## (thale cress) hypothetical protein (At5g53310), Arabidopsis thaliana

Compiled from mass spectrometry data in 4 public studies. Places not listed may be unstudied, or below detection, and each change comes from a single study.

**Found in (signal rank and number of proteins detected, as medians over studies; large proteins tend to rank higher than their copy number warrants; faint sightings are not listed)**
- root: no. 4700 of 7100 (2 studies, 4200 to 5200)

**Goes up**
- nitrogen starvation vs control with nitrogen, in atg5 knockout — Arabidopsis thaliana plants — 3.3x (n=4)

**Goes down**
- imbibed (48 h) vs after-ripened seeds, monosomal fraction — seeds of Arabidopsis thaliana accession Cvi-0 — 2.1x (n=3)